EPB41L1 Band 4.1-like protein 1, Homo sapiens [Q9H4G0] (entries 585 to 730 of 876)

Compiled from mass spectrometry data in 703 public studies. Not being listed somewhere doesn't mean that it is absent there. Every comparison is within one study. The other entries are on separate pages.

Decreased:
human induced pluripotent stem cells 201B7 vs human dermal fibroblasts HDF1388 in culture; iPSC 201B7 vs parental dermal fibroblasts: 6.5-fold (n=3)
intestinal biopsies (ileum or colon) from newly diagnosed, treatment-naive patients and healthy controls; Crohn's disease vs healthy control: 2-fold (n=67)
small extracellular vesicles from the supernatant of human iPSC-derived astrocytes; JC polyomavirus infection (day 14) vs mock infection: 1.6-fold (n=4)
small extracellular vesicles from the supernatant of human iPSC-derived astrocytes; JC polyomavirus infection (day 21) vs mock infection: 2.3-fold (n=4)
small extracellular vesicles from the supernatant of human iPSC-derived astrocytes; JC polyomavirus infection (day 28) vs mock infection: 2.8-fold (n=4)
small extracellular vesicles from the supernatant of human iPSC-derived astrocytes; TNFα and IL-1β stimulation (14 days) vs unstimulated: 3.4-fold (n=5)
human induced pluripotent stem cells differentiated into keratinocytes in culture; passage 0 vs day 17 of differentiation: 6.8-fold (n=5)
macrophages differentiated from human induced pluripotent stem cells; IFNγ plus LPS (48 h) vs untreated: 4.2-fold (n=3)
macrophages differentiated from human induced pluripotent stem cells; IFNγ plus LPS vs IL-4 (48 h): 4.8-fold (n=3)
human Ff-I01 iPSCs differentiated into hepatocyte-like cells in 2D culture; day 4 of differentiation vs day 0 iPSCs: 2-fold (n=2)
human Ff-I01 iPSCs differentiated into hepatocyte-like cells in 2D culture; day 7 of differentiation vs day 0 iPSCs: 1.8-fold (n=3)
lysosomes isolated by Lyso-IP from human K562 CRISPRi cells (total lysosomal extract); ATP6V1E1 knockdown vs non-targeting control: 2.4-fold (n=3)
human K562 chronic myeloid leukemia cells and their imatinib-resistant derivative ImR; imatinib-resistant ImR vs parental K562, both drug-free: 3.8-fold (n=4)
human LNCaP prostate cancer cells vs human RWPE-1 benign prostate epithelial cells; LNCaP prostate cancer cells vs benign RWPE-1 cells, both in MEM: 3.6-fold (n=3)
airway cells laser-microdissected from human lung tissue sections; fibrotic honeycomb airways vs non-fibrotic control airways: 1.6-fold (n=6)
early-stage non-small cell lung cancer tumours; large cell neuroendocrine carcinoma vs adenocarcinoma: 2.1-fold (n=10)
FACS-sorted green-labelled human M1B26 cells (transformed MCF10A derivative) vs FACS-sorted red-labelled human MCF10A breast epithelial cells; transformed M1B26 cells vs MCF10A cells: 1.7-fold (n=5)
human MCF-7 breast cancer cells FACS-sorted from 3D spheroids; co-culture with neural progenitor cells vs spheroids alone: 1.5-fold (n=4)
human MCF7 breast cancer cells; tamoxifen-resistant (TAMR) vs parental, both serum-starved and unstimulated: 1.6-fold (n=3)
human MCF7 breast cancer cells; tamoxifen-resistant (TAMR) cells with 4-hydroxytamoxifen vs parental cells in normal medium: 1.7-fold (n=3)
primary human myotubes differentiated in culture from skeletal muscle myoblasts in serum-free medium; IGF1 supplementation vs none, day 3 of differentiation: 1.6-fold (n=4)
human PC3 prostate cancer cells vs human RWPE-1 benign prostate epithelial cells; PC3 prostate cancer cells vs benign RWPE-1 cells, both in MEM: 2-fold (n=3)
laser-microdissected cells from formalin-fixed prostate tissue of a patient with signet ring cell carcinoma; signet ring carcinoma cells vs non-cancerous epithelial cells: 3.8-fold (n=3)
human RWPE-1 benign prostate epithelial cells; KSFM vs MEM culture medium in RWPE-1 cells: 3.8-fold (n=3)
in vitro differentiated human SGBS adipocytes; rosiglitazone vs DMSO (4 days): 1.7-fold (n=4)
in vitro differentiated human SGBS adipocytes; 10 µM TBBPS vs DMSO (4 days): 1.9-fold (n=4)
in vitro differentiated human SGBS adipocytes; 10 µM TCBPS vs DMSO (4 days): 1.6-fold (n=4)
in vitro differentiated human SGBS adipocytes; rosiglitazone vs DMSO (8 days): 3-fold (n=3); this study has 4 more such comparisons
full-thickness skin biopsies from leg wounds of healthy older adults; 7 days after wounding vs 1 day after wounding: 1.9-fold (n=14)
human naive pluripotent stem cells differentiated in 2D culture toward trophectoderm; 2% DMSO vs N2B27 medium without DMSO: 2.5-fold
human U251 glioblastoma cells under continuous temozolomide treatment; temozolomide for 21 days vs untreated: 1.7-fold (n=5)

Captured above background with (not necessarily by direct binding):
streptavidin pull-downs from human 16HBE bronchial epithelial cells; CAR-BirA BioID vs control construct: 480-fold (n=4)
PhastID proximity-labeling streptavidin pull-downs from human A549 cells; wild-type KRAS PhastID pull-down vs no-bait control: 12-fold (n=3)
PhastID proximity-labeling streptavidin pull-downs from human A549 cells; KRAS G12D PhastID pull-down vs no-bait control: 4.7-fold (n=3)
PhastID proximity-labeling streptavidin pull-downs from human A549 cells; KRAS G12V PhastID pull-down vs no-bait control: 3-fold (n=3)
streptavidin pull-downs of biotinylated proteins from human ARPE-19 cells stably expressing BirA* fusions; TMEM98-BirA* pull-down vs BirA* alone: 3-fold (n=3)
streptavidin pull-downs from sucrose-gradient fractions of human cells expressing MyrPalm-BirA* vs streptavidin pull-downs from sucrose-gradient fractions of human cells expressing BirA*; MyrPalm-BirA* with biotin vs non-targeted BirA*: quantified only in MyrPalm plus biotin (n=2)
neutravidin pull-downs of clicked probe-labeled proteins from human epithelial cancer cells; x-alk-IAA probe with UV vs without UV: quantified only in x-alk-IAA UV (n=4)
BirA*-FLAG bait BioID streptavidin pull-downs from human Flp-In T-REx 293 cells; Kir2.1 wild-type BioID vs transmembrane control BioID: 11-fold (n=3)
streptavidin pull-downs from human Flp-In T-REx HEK293 cells expressing BirA* fusion proteins, treated with tetracycline and biotin; EPHB6-BirA*-FLAG pull-down vs YFP-BirA*-FLAG control: 9.4-fold (n=3)
streptavidin pull-downs of miniTurbo proximity labelling in human Flp-In T-REx 293 cells; LYN-miniTurbo pull-down vs GFP-miniTurbo, both DMSO: 5.4-fold (n=3)
streptavidin pull-downs from human HEK293 T-REx cells expressing BirA*-FLAG fusions, induced with tetracycline and treated with biotin; EPHA2-BirA*-FLAG BioID vs YFP-BirA*-FLAG control: 7.6-fold (n=3)
streptavidin pull-downs of biotinylated proteins from human HEK293 T-REx cells expressing miniTurboID-V5; PRICKLE2 miniTurboID vs miniTurboID alone: 4.1-fold (n=5)
anti-GFP pull-downs from human MCF-7 cells overexpressing GFP-tagged proteins vs anti-GFP pull-downs from human MCF-7 cells overexpressing GFP; GFP-TSPN6 pull-down vs GFP alone: quantified only in GFP-TSPN6 (n=4)
streptavidin pull-downs of biotinylated proteins from human MRC-5/hTERT lung fibroblasts expressing TurboID fusions; TYK2-TurboID vs TurboID-GFP-NES, both with IFN-α2 for 20 min: 6.8-fold (n=3)
streptavidin pull-downs from a human pancreatic cell line (KP4, Suit-2 or h6c7) expressing BirA* constructs; BirA*-KRasG12V pull-down vs BirA* alone, cells on plastic dishes: quantified only in KRas plastic (n=3)

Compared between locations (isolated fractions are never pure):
Homo sapiens; primary adipocytes vs stromal vascular fraction: 2.1-fold higher (n=7)
extracellular vesicles isolated by density gradient from postmortem brain tissue of individuals with Alzheimer's disease; density fraction 4 (endo-lysosomal-enriched EVs) vs fraction 1 (plasma membrane-enriched EVs): 3.9-fold higher (n=8)
extracellular vesicles isolated by density gradient from postmortem brain tissue of individuals with Alzheimer's disease; density fraction 8 vs fraction 1: 4.6-fold higher (n=5)
archival FFPE triple-negative breast cancer tissue, laser-microdissected cellular neighborhoods; immune-enriched vs tumor-enriched cellular neighborhood: 2.3-fold lower (n=4)
cortical brain tissue of healthy adult humans; isolated cerebral vessels vs bulk cortical tissue: 2.3-fold lower (n=4)
microdissected layers of human developing neocortex; cortical plate vs ventricular zone: 24-fold higher (n=4, technical repeats)
conditioned medium of human DiFi colorectal cancer cells; exomeres vs extracellular vesicle pellet, 2D culture: 9.9-fold lower (n=3)
conditioned medium of human DiFi colorectal cancer cells; supermeres vs extracellular vesicle pellet, 2D culture: quantified only in EV pellet 2D (n=3)
conditioned medium of human DiFi colorectal cancer cells grown in a 3D hollow-fiber bioreactor; heavy EVs vs small EVs: 12-fold lower (n=4)
conditioned medium of human DiFi colorectal cancer cells grown in a 3D hollow-fiber bioreactor; non-vesicular fraction vs small EVs: quantified only in Small EVs (n=4)
Homo sapiens; foreskin fibroblasts vs H9 embryonic stem cells: 1.8-fold higher (n=3)
Homo sapiens; foreskin fibroblasts vs HS980 embryonic stem cells: 1.7-fold higher (n=3)
Homo sapiens; immortalized HCMEC/D3 cells vs primary HBMVEC: 6.1-fold higher (n=3)
Homo sapiens; HLE cells vs PH5CH hepatocytes: 13-fold lower (n=3)
Homo sapiens; HT-29 cells vs iPSCs: 6.3-fold higher (n=3)
Homo sapiens iPSC-derived cortical neurons; neurites vs somata, wild-type ZNF804A: 1.7-fold higher (n=5)
Homo sapiens; KURAMOCHI vs OVSAHO cells: 1.9-fold lower (n=6)
laser-microdissected formalin-fixed paraffin-embedded lung sections from people with idiopathic pulmonary fibrosis; blood vessels vs alveoli: 2.5-fold higher (n=3)
Homo sapiens; hSYN1::dTomato+ neurons vs SOX2::EGFP+ progenitors at day 40: 3.8-fold higher (n=3)
Homo sapiens; hSYN1::dTomato+ neurons vs SOX2::EGFP+ progenitors at day 60: 2.6-fold higher (n=3)
Homo sapiens; hSYN1::dTomato+ neurons vs SOX2::EGFP+ progenitors at day 90: 2.5-fold higher (n=3)
Homo sapiens; hSYN1::dTomato+ neurons vs SOX2::EGFP+ progenitors at day 120: 2.4-fold higher (n=3)
Homo sapiens; RKO cells vs iPSCs: 1.5-fold higher (n=3)
formalin-fixed paraffin-embedded mid-gestation human fetal brain tissue (14-16 gestational weeks); spinal cord vs cerebral cortex: 4.2-fold higher (n=6)
Homo sapiens; whole adipose tissue vs stromal vascular fraction: 2.2-fold higher (n=7)
laser-microdissected formalin-fixed post-mortem human brain tissue; white matter vs cortex in control brain: 1.6-fold lower (n=3)

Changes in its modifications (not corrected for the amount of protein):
S378 phosphorylation (Q9H4G0): human skin-derived mast cells cultured from skin; SCF (30 min) vs untreated: 2.2-fold higher (n=3)
S378 phosphorylation (Q9H4G0): human skin-derived mast cells cultured from foreskin tissue; SCF (30 min) vs untreated: 2.2-fold higher (n=3)
S378 phosphorylation (Q9H4G0): human SW837 colorectal cancer cells; MRTX1257 (72 h) vs DMSO: 2-fold higher (n=4)
S407 phosphorylation (Q9H4G0): human HaCaT cells; 10% serum (10 min) vs untreated: 2-fold higher (n=4)
S430 phosphorylation (Q9H4G0): human BT20 breast cancer cells; FGF7 (8 min) vs untreated: 6.2-fold higher (n=2)
S430 phosphorylation (Q9H4G0): human OVCAR5 ovarian cancer cells; cisplatin for 24 h vs untreated, V5-CT45 cells: 2-fold higher (n=4)
S430 phosphorylation (Q9H4G0): differentiated human SGBS adipocytes at day 12; 2 µM rosiglitazone vs solvent control: 2.4-fold higher (n=4)
S430 phosphorylation (Q9H4G0): differentiated human SGBS adipocytes at day 12 vs human SGBS preadipocytes; differentiated adipocytes (solvent) vs preadipocytes: 11-fold higher (n=4)
S430 phosphorylation (Q9H4G0): human SW837 colorectal cancer cells; MRTX1257 (72 h) vs DMSO: 1.5-fold lower (n=4)
S437 phosphorylation (Q9H4G0): human OVCAR5 ovarian cancer cells; cisplatin for 24 h vs untreated, V5 control cells: 3.4-fold higher (n=4)
S437 phosphorylation (Q9H4G0): differentiated human SGBS adipocytes at day 12; 2 µM rosiglitazone vs solvent control: 3.3-fold higher (n=4)
S437 phosphorylation (Q9H4G0): differentiated human SGBS adipocytes at day 12 vs human SGBS preadipocytes; differentiated adipocytes (solvent) vs preadipocytes: 8.2-fold higher (n=4)
S437 phosphorylation (Q9H4G0): human skin-derived mast cells cultured from skin; SCF (8 min) vs untreated: 1.8-fold higher (n=3)
S437 phosphorylation (Q9H4G0): human skin-derived mast cells cultured from skin; SCF (30 min) vs untreated: 1.8-fold higher (n=3)
S437 phosphorylation (Q9H4G0): human skin-derived mast cells cultured from foreskin tissue; SCF (8 min) vs untreated: 1.8-fold higher (n=3)
S437 phosphorylation (Q9H4G0): human skin-derived mast cells cultured from foreskin tissue; SCF (30 min) vs untreated: 1.8-fold higher (n=3)
S437 phosphorylation (Q9H4G0): human U251 glioblastoma cells; 10 µM ALGERNON (72 h) vs untreated: 2.1-fold lower (n=4)
S44 phosphorylation (Q9H4G0): human OVCAR5 ovarian cancer cells; cisplatin for 24 h vs untreated, V5 control cells: quantified only in V5 cisplatin 24h (n=4)
S44 phosphorylation (Q9H4G0): human OVCAR5 ovarian cancer cells; cisplatin for 24 h vs untreated, V5-CT45 cells: quantified only in CT45 cisplatin 24h (n=4)
S441 phosphorylation (Q9H4G0): human DLD-1 cells; 10% serum (10 min) vs untreated: 11-fold higher (n=4)
S441 phosphorylation (Q9H4G0): human HaCaT cells; 10% serum (10 min) vs untreated: 2.4-fold higher (n=4)
S441 phosphorylation (Q9H4G0): human OVCAR5 ovarian cancer cells; cisplatin for 24 h vs untreated, V5-CT45 cells: 2-fold higher (n=4)
S441 phosphorylation (Q9H4G0): differentiated human SGBS adipocytes at day 12; 2 µM rosiglitazone vs solvent control: 4.5-fold higher (n=4)
S441 phosphorylation (Q9H4G0): differentiated human SGBS adipocytes at day 12 vs human SGBS preadipocytes; differentiated adipocytes (solvent) vs preadipocytes: 6.6-fold higher (n=4)
S441 phosphorylation (Q9H4G0): human skin-derived mast cells cultured from skin; SCF (8 min) vs untreated: 3.4-fold higher (n=3)
S441 phosphorylation (Q9H4G0): human skin-derived mast cells cultured from skin; SCF (30 min) vs untreated: 4.1-fold higher (n=3)
S441 phosphorylation (Q9H4G0): human skin-derived mast cells cultured from foreskin tissue; SCF (8 min) vs untreated: 3.4-fold higher (n=3)
S441 phosphorylation (Q9H4G0): human skin-derived mast cells cultured from foreskin tissue; SCF (30 min) vs untreated: 4.1-fold higher (n=3)
S441 phosphorylation (Q9H4G0): human SW837 colorectal cancer cells; MRTX1257 (72 h) vs DMSO: 1.8-fold higher (n=4)
S443 phosphorylation (Q9H4G0): differentiated human SGBS adipocytes at day 12; 2 µM rosiglitazone vs solvent control: 3.3-fold higher (n=4)
S443 phosphorylation (Q9H4G0): differentiated human SGBS adipocytes at day 12 vs human SGBS preadipocytes; differentiated adipocytes (solvent) vs preadipocytes: 5.4-fold higher (n=4)
S461 phosphorylation (Q9H4G0): human DLD-1 cells; 10% serum (10 min) vs untreated: 2-fold lower (n=4)
S461 phosphorylation (Q9H4G0): human skin-derived mast cells cultured from skin; SCF (8 min) vs untreated: 3-fold lower (n=3)
S461 phosphorylation (Q9H4G0): human skin-derived mast cells cultured from skin; SCF (30 min) vs untreated: 13-fold lower (n=3)
S461 phosphorylation (Q9H4G0): human skin-derived mast cells cultured from foreskin tissue; SCF (8 min) vs untreated: 3-fold lower (n=3)
S461 phosphorylation (Q9H4G0): human skin-derived mast cells cultured from foreskin tissue; SCF (30 min) vs untreated: 13-fold lower (n=3)
S461 phosphorylation (Q9H4G0): human U251 glioblastoma cells; 10 µM ALGERNON (72 h) vs untreated: 1.8-fold lower (n=4)
S466 phosphorylation (Q9H4G0): human OVCAR5 ovarian cancer cells; cisplatin for 24 h vs untreated, V5-CT45 cells: quantified only in CT45 cisplatin 24h (n=4)
S466 phosphorylation (Q9H4G0): human skin-derived mast cells cultured from skin; SCF (8 min) vs untreated: 3.2-fold lower (n=3)
S466 phosphorylation (Q9H4G0): human skin-derived mast cells cultured from skin; SCF (30 min) vs untreated: 6.7-fold lower (n=3)
S466 phosphorylation (Q9H4G0): human skin-derived mast cells cultured from foreskin tissue; SCF (8 min) vs untreated: 3.2-fold lower (n=3)
S466 phosphorylation (Q9H4G0): human skin-derived mast cells cultured from foreskin tissue; SCF (30 min) vs untreated: 6.7-fold lower (n=3)
S466 phosphorylation (Q9H4G0): human U251 glioblastoma cells; 10 µM ALGERNON (72 h) vs untreated: 1.9-fold lower (n=4)
S510 phosphorylation (Q9H4G0): human BT-474 cells; 10% serum (10 min) vs untreated: 5.1-fold lower (n=4)
S510 phosphorylation (Q9H4G0): human OVCAR5 ovarian cancer cells; cisplatin for 24 h vs untreated, V5-CT45 cells: 2.9-fold lower (n=4)
S510 phosphorylation (Q9H4G0): human PANC-1 pancreatic carcinoma cells; vvDD-IL2 vaccinia virus infection vs mock: 1.7-fold higher (n=4)
S510 phosphorylation (Q9H4G0): differentiated human SGBS adipocytes at day 12; 2 µM rosiglitazone vs solvent control: 4.8-fold higher (n=4)
S510 phosphorylation (Q9H4G0): differentiated human SGBS adipocytes at day 12 vs human SGBS preadipocytes; differentiated adipocytes (solvent) vs preadipocytes: quantified only in solvent (n=4)
S510 phosphorylation (Q9H4G0): human SH-SY5Y neuroblastoma cells, serum-starved for 4 h; insulin (10 nM, 15 min) vs unstimulated: 1.8-fold higher (n=5)
S510 phosphorylation (Q9H4G0): human SH-SY5Y neuroblastoma cells, serum-starved for 4 h; IGF-1 (10 nM, 15 min) vs unstimulated: 1.8-fold higher (n=6)
S510 phosphorylation (Q9H4G0): human SH-SY5Y neuroblastoma cells, serum-starved for 4 h; 1Ins analog (10 nM, 15 min) vs unstimulated: 1.7-fold higher (n=6)
S510 phosphorylation (Q9H4G0): human pluripotent stem cells differentiating into cerebral organoids; 4 days vs 0 min of differentiation: 4.5-fold higher (n=4)
S510 phosphorylation (Q9H4G0): human pluripotent stem cells differentiating into cerebral organoids; 8 days vs 0 min of differentiation: 3.3-fold higher (n=4)
S540 phosphorylation (Q9H4G0): human DLD-1 cells; 10% serum (10 min) vs untreated: 8.5-fold higher (n=4)
S540 phosphorylation (Q9H4G0): human HaCaT cells; 10% serum (10 min) vs untreated: 340-fold higher (n=4)
S540 phosphorylation (Q9H4G0): human skin-derived mast cells cultured from skin; SCF (8 min) vs untreated: 7-fold higher (n=3)
S540 phosphorylation (Q9H4G0): human SW837 colorectal cancer cells; MRTX1257 (72 h) vs DMSO: 1.4-fold higher (n=4)
S541 phosphorylation (Q9H4G0): human NCI-H358 lung cancer cells; MRTX1257 (24 h) vs DMSO: 1.5-fold higher (n=4)
S541 phosphorylation (Q9H4G0): human HaCaT cells; 10% serum (10 min) vs untreated: 4.5-fold lower (n=4)
S541 phosphorylation (Q9H4G0): human HCT116 cells; Salmonella infection for 2 h vs 30 min: 1.5-fold higher (n=3)
S541 phosphorylation (Q9H4G0): human OVCAR5 ovarian cancer cells; cisplatin for 24 h vs untreated, V5 control cells: 2.9-fold higher (n=4)
S541 phosphorylation (Q9H4G0): human OVCAR5 ovarian cancer cells; cisplatin for 24 h vs untreated, V5-CT45 cells: 3.3-fold higher (n=4)
S541 phosphorylation (Q9H4G0): human skin-derived mast cells cultured from skin; SCF (8 min) vs untreated: 4.8-fold higher (n=3)
S541 phosphorylation (Q9H4G0): human pluripotent stem cells differentiating into cerebral organoids; 1 day vs 0 min of differentiation: 1.5-fold higher (n=4)
S541 phosphorylation (Q9H4G0): human pluripotent stem cells differentiating into cerebral organoids; 4 days vs 0 min of differentiation: 1.5-fold higher (n=4)
S541 phosphorylation (Q9H4G0): human pluripotent stem cells differentiating into cerebral organoids; 8 days vs 0 min of differentiation: 1.5-fold higher (n=4)
S541 and/or S544 phosphorylation (Q9H4G0): human HEK293 cells; 14H SGK inhibitor vs DMSO, both with IGF1: 2-fold lower (n=3)
S544 phosphorylation (Q9H4G0): human cardiac myocytes (HCM) in culture; 10% serum (10 min) vs untreated: 2.6-fold higher (n=4)
S544 phosphorylation (Q9H4G0): human DLD-1 cells; 10% serum (10 min) vs untreated: 2.2-fold higher (n=4)
S544 phosphorylation (Q9H4G0): human NCI-H358 lung cancer cells; MRTX1257 (24 h) vs DMSO: 1.3-fold higher (n=4)
S544 phosphorylation (Q9H4G0): human HaCaT cells; 10% serum (10 min) vs untreated: 2-fold higher (n=4)
S544 phosphorylation (Q9H4G0): human HCT116 cells; Salmonella infection (30 min) vs uninfected: 2.1-fold lower (n=3)
S544 phosphorylation (Q9H4G0): human HCT116 cells; Salmonella infection for 2 h vs 30 min: 1.8-fold higher (n=3)
S544 phosphorylation (Q9H4G0): human OVCAR5 ovarian cancer cells; cisplatin for 24 h vs untreated, V5-CT45 cells: 2.3-fold higher (n=4)